miaB (tRNA-2-methylthio-N(6)-dimethylallyladenosine synthase), Bacillus subtilis

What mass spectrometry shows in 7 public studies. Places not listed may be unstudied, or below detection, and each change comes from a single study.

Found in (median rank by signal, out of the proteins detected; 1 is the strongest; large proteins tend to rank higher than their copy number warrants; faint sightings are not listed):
cultured cells — no. 390 of 1700 (6 studies, 230 to 710)
pellicle biofilm — no. 700 of 2500 (1 study)

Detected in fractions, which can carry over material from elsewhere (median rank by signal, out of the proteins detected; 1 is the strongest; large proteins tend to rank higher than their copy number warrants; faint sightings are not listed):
cultured cells, soluble fraction — no. 360 of 1700 (1 study)

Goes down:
3% ethanol (60 min) vs untreated — Bacillus subtilis PY79 wild-type cells — 2.1x (n=3)
3% ethanol (60 min) vs untreated, in stressosome deletion strain — Bacillus subtilis PY79 cells with clean deletion of rsbRA-rsbS and all other stressosome components — 2.3x (n=3)
3% ethanol (60 min) vs untreated, in rsbRA/rsbS stop-codon strain — Bacillus subtilis PY79 cells with stop codons in rsbRA and rsbS and deletion of other stressosome components — 1.8x (n=3)
transition phase vs late exponential phase, ymcA deletion — Bacillus subtilis 168 cells grown in LB — 2.1x (n=4)
transition phase vs late exponential phase, (p)ppGpp0 ymcA double mutant — Bacillus subtilis 168 cells grown in LB — 1.8x (n=4)
ymcA deletion vs (p)ppGpp0 parent, late exponential phase — Bacillus subtilis 168 cells grown in LB — 1.6x (n=4)
20 h vs 8 h of biofilm growth — pellicle biofilm of Bacillus subtilis NCIB 3610 — 7.8x (n=3)
32 h vs 8 h of biofilm growth — pellicle biofilm of Bacillus subtilis NCIB 3610 — 3.5x (n=3)